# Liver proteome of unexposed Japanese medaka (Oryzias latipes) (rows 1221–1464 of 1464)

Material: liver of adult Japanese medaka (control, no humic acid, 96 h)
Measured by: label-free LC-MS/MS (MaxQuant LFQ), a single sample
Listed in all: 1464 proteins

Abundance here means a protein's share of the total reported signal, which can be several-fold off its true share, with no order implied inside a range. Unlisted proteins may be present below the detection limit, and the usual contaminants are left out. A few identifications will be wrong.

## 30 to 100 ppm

| gene name | protein name |
| --- | --- |
| A0A3B3HHE8 | Synaptojanin-2-binding protein |
| A0A3B3HQK7 | RRM domain-containing protein |
| A0A3B3IC71 | Acyl-CoA thioesterase 19 |
| A0A3B3IEL5 | EGF-like domain-containing protein |
| acp2 | Uncharacterized protein |
| agpat3 | PlsC domain-containing protein |
| aimp1 | tRNA-binding domain-containing protein |
| asmtl | Acetylserotonin O-methyltransferase-like |
| atp6v1d | V-type proton ATPase subunit D |
| bckdha | 2-oxoisovalerate dehydrogenase subunit alpha |
| blmh | Bleomycin hydrolase |
| cast | Calpain inhibitor |
| cdh2 | Uncharacterized protein |
| cops7a | PCI domain-containing protein |
| coq9 | Ubiquinone biosynthesis protein |
| ctnnd1 | Uncharacterized protein |
| dbt | Dihydrolipoamide acetyltransferase component of pyruvate dehydrogenase complex |
| ddo | DAO domain-containing protein |
| dnpep | Aspartyl aminopeptidase |
| dpm1 | Dolichol-phosphate mannosyltransferase subunit 1 |
| eif5 | Eukaryotic translation initiation factor 5 |
| ELOB | Ubiquitin-like domain-containing protein |
| enosf1 | L-fuconate dehydratase |
| fdft1 | Squalene synthase |
| H2M099 | RRM domain-containing protein |
| H2N0D4 | Alpha-amylase |
| hmcn1 | Hemicentin 1 |
| hnrnph1 | Heterogeneous nuclear ribonucleoprotein H1 |
| ipo7 | Importin N-terminal domain-containing protein |
| isoc2 | Isochorismatase domain-containing protein |
| kdsr | Uncharacterized protein |
| lamp2 | Lysosomal-associated membrane protein 2 |
| LOC100049265 | Caspase-3 |
| LOC101155031 | Coronin |
| LOC101155125 | RRM domain-containing protein |
| LOC101155563 | FERM domain-containing protein |
| LOC101156809 | 14 kDa phosphohistidine phosphatase |
| LOC101157097 | glycogenin glucosyltransferase |
| LOC101157860 | Regulator of complement activation group 2 gene 1 |
| LOC101157973 | Septin-type G domain-containing protein |
| LOC101158084 | Thioredoxin related transmembrane protein 2 |
| LOC101158282 | AMP-binding domain-containing protein |
| LOC101158573 | V-type proton ATPase subunit |
| LOC101159773 | Actin-depolymerizing factor |
| LOC101160176 | Pre-B-cell leukemia homeobox interacting protein 1a |
| LOC101161189 | Apolipoprotein A-IV a |
| LOC101161287 | Nucleoside diphosphate kinase B |
| LOC101162302 | Phosphatidylinositol transfer protein beta isoform |
| LOC101162341 | Secretory carrier-associated membrane protein |
| LOC101162519 | O-acyltransferase |
| LOC101164824 | Sulfatase domain-containing protein |
| LOC101165400 | L-type lectin-like domain-containing protein |
| LOC101165945 | Arachidonate 15-lipoxygenase type B |
| LOC101167232 | ENTH domain-containing protein |
| LOC101167740 | Tropomyosin 4b |
| LOC101168232 | UTP--glucose-1-phosphate uridylyltransferase |
| LOC101169057 | Transgelin |
| LOC101169378 | RNA binding motif protein 4.1 |
| LOC101169741 | Non-specific serine/threonine protein kinase |
| LOC101169766 | Serpin peptidase inhibitor, clade G (C1 inhibitor), member 1 |
| LOC101170246 | Prothrombin |
| LOC101171354 | Glutathione-dependent dehydroascorbate reductase |
| LOC101171502 | Catenin beta 1 |
| LOC101172385 | PKS_ER domain-containing protein |
| LOC101173070 | Uncharacterized protein |
| LOC101173669 | ATP binding cassette subfamily D member 2 |
| LOC101174049 | EF-hand domain-containing protein |
| LOC101174315 | Peptide-methionine (S)-S-oxide reductase |
| LOC101174506 | Cytochrome P450 2K1-like |
| LOC110016646 | Complement C4B (Chido/Rodgers blood group) |
| man2a2 | Alpha-mannosidase |
| man2b1 | Alpha-mannosidase |
| mars1 | Methionine--tRNA ligase, cytoplasmic |
| mcm3 | DNA helicase |
| mpi | Mannose-6-phosphate isomerase |
| mtr | Methionine synthase |
| MYO1D | Uncharacterized protein |
| ndufa12 | NADH dehydrogenase [ubiquinone] 1 alpha subcomplex subunit 12 |
| ndufs3 | Complex I-30kD |
| ndufv1 | NADH dehydrogenase [ubiquinone] flavoprotein 1, mitochondrial |
| nop2 | SAM_MT_RSMB_NOP domain-containing protein |
| nudc | Nuclear distribution protein C homolog |
| OlTGO | Transglutaminase 2, like |
| orla-uaa | Ig-like domain-containing protein |
| pcyt1a | CTP_transf_like domain-containing protein |
| pdap1 | PP28 domain-containing protein |
| pgm3 | Phosphoacetylglucosamine mutase |
| picalm | ENTH domain-containing protein |
| PRKCA | Protein kinase C |
| sec23ip | SEC23 interacting protein |
| sf3a1 | Uncharacterized protein |
| slc16a10 | Uncharacterized protein |
| snx2 | PX domain-containing protein |
| snx7 | PX domain-containing protein |
| sod3 | Superoxide dismutase |
| spr | Sepiapterin reductase |
| stoml2 | PHB domain-containing protein |
| tbl2 | WD_REPEATS_REGION domain-containing protein |
| tex264 | Testis expressed 264, ER-phagy receptor a |
| timm13 | Mitochondrial import inner membrane translocase subunit |
| tm9sf3 | Transmembrane 9 superfamily member |
| ubxn1 | Uncharacterized protein |
| usp5 | Ubiquitin carboxyl-terminal hydrolase |
| vps26b | Uncharacterized protein |

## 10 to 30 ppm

| symbol | description |
| --- | --- |
| A0A3B3HAM1 | Apolipoprotein M |
| A0A3B3HTX7 | Plectin b |
| A0A3B3HV63 | Microtubule-associated protein |
| abcf3 | ATP-binding cassette sub-family F member 3 |
| acp1 | Low molecular weight cytosolic acid phosphatase |
| akr1a1 | Aldo_ket_red domain-containing protein |
| aldh1l2 | 10-formyltetrahydrofolate dehydrogenase |
| aqp1 | Aquaporin 1a (Colton blood group), tandem duplicate 1 |
| arfgap3 | Arf-GAP domain-containing protein |
| auh | Uncharacterized protein |
| basp1 | Uncharacterized protein |
| bdh2 | Uncharacterized protein |
| bub3 | WD_REPEATS_REGION domain-containing protein |
| c1qbp | Complement component 1 Q subcomponent-binding protein, mitochondrial |
| calm1 | Calmodulin-A |
| ccdc134 | Uncharacterized protein |
| ccdc58 | Coiled-coil domain-containing protein 58 |
| ccdc90b | Uncharacterized protein |
| ckb | Creatine kinase |
| cops4 | COP9 signalosome complex subunit 4 |
| CUTA | Uncharacterized protein |
| ddi2 | Ubiquitin-like domain-containing protein |
| ddx1 | ATP-dependent RNA helicase DDX1 |
| ddx18 | RNA helicase |
| drg1 | Uncharacterized protein |
| eea1 | FYVE-type domain-containing protein |
| efhd2 | EF-hand domain family, member D2 |
| eftud2 | Elongation factor Tu GTP binding domain containing 2 |
| EIF4E3 | Uncharacterized protein |
| eloc | Elongin-C |
| epb41l2 | FERM domain-containing protein |
| fuca2 | Alpha-L-fucosidase |
| gar1 | H/ACA ribonucleoprotein complex subunit |
| gkap1 | Uncharacterized protein |
| H2LK11 | Potassium channel tetramerisation domain containing 12.2 |
| H2MBB3 | Vitellogenin domain-containing protein |
| HHIPL1 | SRCR domain-containing protein |
| hmbs | Hydroxymethylbilane synthase |
| hsd17b8 | (3R)-3-hydroxyacyl-CoA dehydrogenase |
| iars2 | Isoleucyl-tRNA synthetase |
| ilf3 | Uncharacterized protein |
| ipo5 | Karyopherin (importin) beta 3 |
| larp1 | HTH La-type RNA-binding domain-containing protein |
| LOC101154782 | Myosin motor domain-containing protein |
| LOC101155538 | unspecific monooxygenase |
| LOC101155769 | Anion exchange protein |
| LOC101155921 | ADP-ribosylation factor-like 8Bb |
| LOC101156059 | Carnitine O-palmitoyltransferase |
| LOC101156149 | Small monomeric GTPase |
| LOC101156206 | Caveolae associated protein 1b |
| LOC101156432 | Protein kinase domain-containing protein |
| LOC101156714 | Ig-like domain-containing protein |
| LOC101157019 | Tyrosine-protein kinase |
| LOC101157254 | Ferritin |
| LOC101157893 | t-SNARE coiled-coil homology domain-containing protein |
| LOC101158935 | Scaffold attachment factor B |
| LOC101159190 | Cytochrome b-c1 complex subunit Rieske, mitochondrial |
| LOC101159648 | IF rod domain-containing protein |
| LOC101159909 | Actin-related protein 2/3 complex subunit 4 |
| LOC101160162 | Coiled-coil-helix-coiled-coil-helix domain containing 6a |
| LOC101160569 | Annexin |
| LOC101160874 | Cytochrome c oxidase subunit 7A2-like, mitochondrial |
| LOC101161170 | Apolipoprotein A-IV |
| LOC101161387 | Trans-1,2-dihydrobenzene-1,2-diol dehydrogenase |
| LOC101165175 | Cathepsin S, ortholog2, tandem duplicate 1 |
| LOC101165259 | Desmoglein 2 |
| LOC101165397 | Si:ch211-256m1.8 |
| LOC101165867 | Cytochrome P450, family 20, subfamily A, polypeptide 1 |
| LOC101166293 | Aa_trans domain-containing protein |
| LOC101166309 | Hexokinase |
| LOC101166401 | Sushi domain containing 2 |
| LOC101167451 | Annexin |
| LOC101167454 | AB hydrolase-1 domain-containing protein |
| LOC101167647 | Dpy-19-like 1, like (H. sapiens) |
| LOC101167832 | Sulfatase domain-containing protein |
| LOC101167886 | Cell adhesion molecule 1 |
| LOC101168116 | IF rod domain-containing protein |
| LOC101169480 | Amino_oxidase domain-containing protein |
| LOC101169570 | 3-hydroxybutyrate dehydrogenase, type 1 |
| LOC101169980 | RNA binding motif protein 4.3 |
| LOC101170016 | Si:ch211-1a19.3 |
| LOC101170020 | Monocarboxylate transporter 1 |
| LOC101170257 | Peptidase S1 domain-containing protein |
| LOC101170410 | Peptidase S1 domain-containing protein |
| LOC101171421 | ADP/ATP translocase |
| LOC101171688 | AP complex subunit beta |
| LOC101172107 | Acetyl-coenzyme A synthetase |
| LOC101172512 | Methyltranfer_dom domain-containing protein |
| LOC101173107 | Serine/threonine protein phosphatase 2A regulatory subunit |
| LOC101174474 | PDZ domain-containing protein |
| LOC101174583 | Perilipin |
| LOC101174691 | Annexin |
| LOC101174907 | Coiled-coil-helix-coiled-coil-helix domain containing 6b |
| LOC105358390 | Acyl-coenzyme A thioesterase 5-like |
| lrba | LPS-responsive vesicle trafficking, beach and anchor containing |
| myo18a | Myosin XVIIIA |
| myo1b | Unconventional myosin-Ib |
| naa10 | N-acetyltransferase domain-containing protein |
| nagk | GlcNAc kinase |
| NDUFA5 | Complex I subunit B13 |
| ndufb5 | Complex I-SGDH |
| ndufs7 | Complex I-20kD |
| ndufv2 | NADH dehydrogenase [ubiquinone] flavoprotein 2, mitochondrial |
| nup210 | BIG2 domain-containing protein |
| odr4 | Protein odr-4 homolog |
| OlTGT | Transglutaminase 2b |
| pdhx | Dihydrolipoamide acetyltransferase component of pyruvate dehydrogenase complex |
| pdp1 | PPM-type phosphatase domain-containing protein |
| pgm2 | Phosphoglucomutase 2 |
| PMPCB | Mitochondrial-processing peptidase subunit beta |
| ppcs | Phosphopantothenate--cysteine ligase |
| ppm1a | PPM-type phosphatase domain-containing protein |
| prkag1 | 5-AMP-activated protein kinase subunit gamma-1 |
| prune1 | DHHA2 domain-containing protein |
| psmc6 | AAA domain-containing protein |
| psmd14 | 26S proteasome regulatory subunit RPN11 |
| psmd7 | MPN domain-containing protein |
| puf60 | Poly-U binding splicing factor b |
| rpia | Ribose-5-phosphate isomerase |
| ruvbl2 | RuvB-like helicase |
| sf3b3 | Uncharacterized protein |
| sgta | TPR_REGION domain-containing protein |
| slc22a16 | MFS domain-containing protein |
| snrnp200 | Activating signal cointegrator 1 complex subunit 3 |
| snrnp70 | U1 small nuclear ribonucleoprotein 70 kDa |
| sptlc1 | Aminotran_1_2 domain-containing protein |
| sqle | Squalene monooxygenase |
| sqor | Pyr_redox_2 domain-containing protein |
| tbcb | CAP-Gly domain-containing protein |
| tcirg1 | V-type proton ATPase subunit a |
| tecr | Very-long-chain enoyl-CoA reductase |
| tmem254 | Transmembrane protein 254 |
| tpd52l2 | Tpd52 like 2b |
| ube2l3 | UBC core domain-containing protein |
| UFC1 | Ubiquitin-fold modifier-conjugating enzyme 1 |
| uhrf1bp1l | Chorein_N domain-containing protein |
| WARS1 | Tryptophan--tRNA ligase, cytoplasmic |

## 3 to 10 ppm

| gene | protein name |
| --- | --- |
| aldoa | Fructose-bisphosphate aldolase |
| LOC101157773 | Si:dkey-29p10.4 |
| snrpd1 | Small nuclear ribonucleoprotein Sm D1 |